Mus musculus Myh14 (Myosin-14) (entries 1 to 216 of 433)

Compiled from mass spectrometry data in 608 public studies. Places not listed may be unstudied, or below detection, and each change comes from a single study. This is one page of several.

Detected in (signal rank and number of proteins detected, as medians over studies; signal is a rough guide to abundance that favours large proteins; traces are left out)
  alveolar type 2 cells | #3 of 3700 (1 study)
  colon epithelium (Mus musculus with Citrobacter rodentium) | #14 of 6300 (1 study)
  type II pneumocytes | #9 of 1600 (1 study)
  colon epithelial cells | #34 of 4700 (5 studies, 16 to 840)
  proximal colon | #42 of 5900 (1 study)
  distal colon | #50 of 6000 (1 study)
  ileum | #26 of 1600 (3 studies, 22 to 81)
  colonic mucus | #32 of 1500 (1 study)
  colon absorptive progenitor cells | #44 of 1600 (1 study)
  calvarial osteoblasts | #80 of 4800 (1 study)
  EpH4 cells | #50 of 1800 (1 study)
  trachea | #44 of 1300 (1 study)
  colon enterocytes | #48 of 1500 (1 study)
  lung | #96 of 5000 (22 studies, middle half 57 to 140)
  cecum | #90 of 4200 (1 study)
  colon crypt stem cells | #64 of 1600 (1 study)
  intestinal organoids | #110 of 4600 (3 studies, 75 to 530)
  colon secretory progenitor cells | #56 of 1100 (1 study)
  intestinal villus | #55 of 1000 (1 study)
  forebrain | #160 of 7600 (1 study)
  kidney glomerulus | #180 of 8800 (1 study)
  colon tuft cells | #57 of 830 (1 study)
  lung neutrophils | #130 of 3800 (1 study)
  glomeruli | #220 of 9700 (1 study)
  muscle stem cells | #190 of 6900 (1 study)
  pulmonary artery smooth muscle cells | #110 of 2200 (1 study)
  iKras PDAC cells | #170 of 5100 (1 study)
  jejunum | #160 of 4500 (4 studies, 15 to 540)
  gastric epithelial cells | #170 of 4400 (1 study)
  colon | #160 of 3400 (11 studies, middle half 90 to 390)
  diaphragm | #210 of 6100 (1 study)
  intestinal crypts | #160 of 3800 (2 studies, 150 to 180)
  ileum (Mus musculus with Schistosoma mansoni) | #88 of 1100 (1 study)
  tear fluid | #100 of 1300 (2 studies, 61 to 140)
  alveolar macrophages | #180 of 4000 (1 study)
  lung tumor | #220 of 5000 (2 studies, 16 to 410)
  colon (Mus musculus with Citrobacter rodentium) | #210 of 4700 (1 study)
  LM3 cells | #240 of 5800 (1 study)
  thalamus | #300 of 8800 (1 study)
  sublingual gland | #200 of 3900 (1 study)
  small intestine | #270 of 5200 (3 studies, 150 to 910)
  bone marrow-derived dendritic cells | #210 of 3200 (1 study)
  intestine | #300 of 6000 (4 studies, 18 to 450)
  cortical astrocytes | #340 of 6500 (1 study)
  marginal zone B cells | #300 of 4900 (1 study)
  splenic marginal zone B cells | #300 of 4900 (1 study)
  cecal submucosal edema | #190 of 2100 (1 study)
  cornea (Mus musculus with Homo sapiens) | #130 of 830 (1 study)
  cornea | #140 of 1000 (2 studies, 120 to 170)
  intestinal epithelial cells | #390 of 7300 (1 study)
  cerebral microvessels | #240 of 2300 (1 study)
  podocytes | #300 of 3500 (1 study)
  mesangial cells | #300 of 3500 (1 study)
  C2C12 cells | #450 of 7200 (1 study)
  Pfa1 cells | #340 of 4100 (1 study)
  large intestine | #460 of 7300 (1 study)
  Hepa 1-6 cells | #370 of 4500 (1 study)
  calvaria | #380 of 4600 (1 study)
  Hoxb8-derived neutrophils | #380 of 3900 (1 study)
  saliva | #320 of 2700 (1 study)
  intestinal dendritic cells | #150 of 580 (1 study)
  spinal cord neural stem cells | #460 of 5400 (1 study)
  J774A.1 cells (Mus musculus with Mycobacterium smegmatis) | #130 of 430 (1 study)
  gonadal white adipocytes | #610 of 7600 (1 study)
  forearm bone | #580 of 6400 (1 study)
  J774A.1 cells | #150 of 430 (1 study)
  bone marrow neutrophils | #470 of 4000 (3 studies, 140 to 1900)
  fetal liver HSPCs | #460 of 3800 (1 study)
  intestinal crypt (Paneth cell-enriched) | #240 of 1000 (1 study)
  glomerular endothelial cells | #480 of 4000 (1 study)
  activated T cells | #370 of 2300 (1 study)
  bronchoalveolar lavage fluid | #350 of 1900 (2 studies, 50 to 650)
  lens fiber cells | #410 of 2300 (1 study)
  kidney medullary cells | #560 of 4200 (1 study)
  femur | #710 of 6200 (1 study)
  cardiomyocytes | #530 of 3400 (4 studies, 280 to 730)
  pelvis | #720 of 6100 (1 study)
  lymph node fibroblastic reticular cells | #480 of 2800 (1 study)
  3T3-L1 adipocytes | #510 of 3000 (1 study)
  pancreatic cancer cells | #810 of 7100 (1 study)
  hepatoma cells | #940 of 8600 (1 study)
  submandibular gland | #640 of 3900 (1 study)
  induced regulatory T cells | #650 of 3800 (1 study)
  skin | #530 of 2600 (3 studies, 230 to 650)
  pancreatic cancer organoids | #780 of 5100 (1 study)
  bone marrow-derived macrophages (Mus musculus with Mycobacterium avium) | #500 of 2100 (1 study)
  glomerulus | #690 of 4000 (3 studies, 660 to 1200)
  astrocytes | #900 of 6800 (2 studies, 670 to 1100)
  natural killer cells | #760 of 4600 (1 study)
  cortical cultures | #730 of 4200 (1 study)
  brain endothelial cells | #740 of 4300 (5 studies, 590 to 2200)
  NCU10K cells | #700 of 3600 (1 study)
  frontal cortex | #860 of 5400 (2 studies, 150 to 1600)
  heart | #760 of 4200 (26 studies, middle half 370 to 1600)
  paw skin | #990 of 6900 (2 studies, 830 to 1200)
  retina | #730 of 3800 (14 studies, middle half 600 to 1500)
  stomach | #1000 of 7700 (3 studies, 950 to 1500)
  feces (microbial community with Mus musculus) | #280 of 530 (2 studies, 130 to 420)
  back skin dermis | #530 of 1900 (1 study)
  cortico-hippocampal neurons | #760 of 3800 (1 study)
  sciatic nerve | #910 of 5500 (6 studies, 140 to 1500)
  neural retina | #980 of 6200 (2 studies, 600 to 1400)
  heart left ventricle | #620 of 2500 (6 studies, 180 to 1700)
  pancreatic islets | #960 of 5700 (6 studies, 850 to 1900)
  ventral tegmental area | #740 of 3200 (1 study)
  small intestine epithelium | #860 of 4200 (2 studies, 160 to 1600)
  Paneth cells | #890 of 4600 (1 study)
  visceral adipose tissue | #1300 of 8700 (1 study)
  Paneth cells (Mus musculus with Salmonella enterica) | #950 of 4600 (1 study)
  NIH-3T3 cells | #990 of 4900 (5 studies, 220 to 1800)
  skeletal muscle endothelial cells | #400 of 810 (1 study)
  peritoneal exudate cells | #990 of 4700 (1 study)
  cardiac outflow tract | #1200 of 6200 (1 study)
  liver-recruited macrophages | #1000 of 4600 (1 study)
  nucleus pulposus | #980 of 4300 (1 study)
  thoracic aorta | #1300 of 7900 (1 study)
  mast cells | #1200 of 6600 (1 study)
  right atrium | #1100 of 5500 (2 studies, 1100 to 1200)
  spleen B cells | #1200 of 5900 (2 studies, 860 to 1500)
  hepatocytes | #1200 of 6600 (3 studies, 480 to 1700)
  mIMCD-3 cells | #1100 of 5100 (2 studies, 1000 to 1200)
  striatum | #1200 of 5700 (7 studies, 480 to 2500)
  soleus muscle | #1100 of 4800 (5 studies, 1000 to 1900)
  CD8+ T cells | #1300 of 6500 (7 studies, 180 to 2500)
  kidney | #1200 of 5200 (21 studies, middle half 750 to 1900)
  muscle-tendon junction | #950 of 3400 (1 study)
  abscess interface (Mus musculus with Staphylococcus aureus) | #760 of 2200 (1 study)
  hippocampal slice culture | #680 of 1800 (1 study)
  dorsal root ganglion | #1500 of 7900 (3 studies, 280 to 1700)
  splenic CD4+ T cells | #680 of 1700 (1 study)
  fibroblasts | #1100 of 4800 (1 study)
  spinal cord stem cell cultures | #1200 of 4900 (1 study)
  prostate | #930 of 3100 (2 studies, 910 to 960)
  kidney tubules | #1300 of 6100 (2 studies, 900 to 1700)
  subcutaneous adipose tissue | #1600 of 8700 (1 study)
  skeletal muscle fibers | #700 of 1700 (2 studies, 670 to 720)
  NSC-34 cells | #1400 of 6300 (1 study)
  prefrontal cortex | #1300 of 5600 (4 studies, 1200 to 1600)
  lung endothelial cells | #530 of 900 (1 study)
  cochlea | #630 of 1300 (1 study)
  mammary tumor cells | #940 of 2800 (2 studies, 150 to 1700)
  naive CD4+ T cells | #990 of 3100 (1 study)
  MutuDC cells | #1400 of 6400 (1 study)
  right ventricle | #1300 of 4800 (4 studies, 980 to 2300)
  brain | #1300 of 5000 (36 studies, middle half 520 to 1900)
  kidney abscess (Mus musculus with Staphylococcus aureus) | #850 of 2100 (1 study)
  MPC3 cells | #940 of 2500 (1 study)
  cortical cultures (Mus musculus with Human alphaherpesvirus 1) | #1200 of 4100 (1 study)
  B cells | #1300 of 4700 (2 studies, 740 to 1800)
  left ventricle | #1300 of 4700 (6 studies, 410 to 2300)
  intestinal smooth muscle | #590 of 960 (1 study)
  ear dermis | #840 of 2000 (1 study)
  hematopoietic progenitor cells | #1500 of 6600 (1 study)
  small cell lung cancer cells | #1500 of 5700 (1 study)
  RAW264.7 cells | #1400 of 4900 (3 studies, 710 to 3200)
  MIN6 cells | #1800 of 8300 (1 study)
  cerebral cortex | #1400 of 5000 (11 studies, middle half 1000 to 2000)
  gastrocnemius muscle | #1300 of 4100 (3 studies, 790 to 2200)
  cytotoxic T cells | #1600 of 6300 (2 studies, 1500 to 1700)
  embryonic fibroblasts | #1600 of 6500 (16 studies, middle half 480 to 3100)
  lacrimal gland | #770 of 1500 (1 study)
  hypothalamus | #1600 of 6300 (5 studies, 680 to 2100)
  spinal cord | #1200 of 3300 (5 studies, 840 to 2400)
  peritoneal mast cells | #1400 of 4700 (1 study)
  muscle | #1200 of 3500 (1 study)
  left atrium | #1500 of 5300 (2 studies, 1100 to 1900)
  spleen | #1900 of 8100 (7 studies, 390 to 4800)
  neural stem cells | #1700 of 6500 (2 studies, 1000 to 2400)
  activated splenocytes | #1500 of 5000 (1 study)
  cultured microglia | #1800 of 7000 (1 study)
  feces | #680 of 990 (1 study)
  tendon | #1200 of 3000 (2 studies, 420 to 1900)
  quadriceps muscle | #1200 of 3100 (3 studies, 1100 to 1900)
  olfactory bulb | #1300 of 3600 (3 studies, 840 to 1500)
  blood progenitor cells | #2000 of 8300 (1 study)
  Purkinje cells | #1100 of 2600 (1 study)
  liver | #1600 of 5300 (67 studies, middle half 1100 to 2700)
  synovial fluid cells | #1300 of 3100 (1 study)
  lung fibroblasts | #1900 of 7100 (1 study)
  hippocampus | #1500 of 4500 (32 studies, middle half 990 to 2000)
  kidney cortex | #950 of 1800 (1 study)
  brown adipose tissue | #1500 of 4700 (8 studies, middle half 1100 to 2300)
  hippocampal neurons | #1900 of 7300 (2 studies, 1300 to 2500)
  AML cells | #1700 of 5600 (1 study)
  C2C12 myotubes | #1400 of 3600 (3 studies, 1400 to 1500)
  AML12 cells | #1700 of 5600 (2 studies, 580 to 2900)
  brainstem | #1600 of 5000 (2 studies, 1300 to 2000)
  cerebellum | #1400 of 3600 (11 studies, middle half 1100 to 1900)
  pericytes | #1700 of 5000 (1 study)
  reticulocytes | #1100 of 2000 (1 study)
  BV-2 cells | #1900 of 6000 (3 studies, 410 to 5000)
  CD4+ T cells | #1900 of 6300 (8 studies, middle half 1100 to 3000)
  liver sinusoidal endothelial cells | #1900 of 6500 (1 study)
  bone marrow-derived macrophages | #1900 of 6200 (5 studies, 570 to 4300)
  preosteoclasts | #1800 of 5600 (1 study)
  blood basophils | #1500 of 3700 (1 study)
  cortical GFP-negative cells | #1600 of 3900 (2 studies, 510 to 2600)
  extensor digitorum longus muscle | #1500 of 3400 (2 studies, 1100 to 1800)
  pancreas | #2100 of 7000 (3 studies, 1700 to 4200)
  skeletal muscle | #1600 of 3800 (9 studies, middle half 990 to 2300)
  embryo head | #2200 of 7400 (1 study)
  spermatogonia | #2200 of 7300 (1 study)
  skin fibroblasts | #1900 of 5400 (1 study)
  heart infarct border zone | #1400 of 2900 (1 study)
  thymus | #2400 of 7900 (2 studies, 610 to 4100)
  flexor digitorum brevis muscle | #1100 of 1700 (1 study)
  osteoclasts | #1600 of 3400 (1 study)
  bEnd.3 cells | #2000 of 5300 (2 studies, 1100 to 2900)
  mixed forebrain culture | #1600 of 3300 (1 study)
  T-cell blasts | #1800 of 4100 (1 study)
  hippocampal CA pyramidal cell layer | #1700 of 3800 (1 study)
  back skin | #1800 of 3600 (1 study)
  reprogrammed hepatocytes | #1800 of 3800 (1 study)
  epididymal white adipose tissue | #2000 of 4800 (3 studies, 1500 to 2000)
  Th2 cells | #2500 of 7200 (2 studies, 870 to 4100)
  oocytes | #1800 of 3700 (2 studies, 890 to 2700)